## Transcriptional regulator, Fur family (fur) in Clostridioides difficile [Q18BE9]

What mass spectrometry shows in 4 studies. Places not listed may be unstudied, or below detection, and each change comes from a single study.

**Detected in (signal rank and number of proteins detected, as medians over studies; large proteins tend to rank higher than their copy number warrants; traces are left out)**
• cultured cells (Clostridioides difficile with Agathobacter rectalis) | #530 of 1700 (1 study)
• cultured cells | #590 of 1600 (3 studies, 400 to 670)

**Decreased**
• Clostridioides difficile ATCC 9689 cells grown in RCM medium in a transwell bottom chamber; co-culture with Bifidobacterium longum (separated by transwell membrane, 10 h) vs monoculture: 1.8-fold (n=4)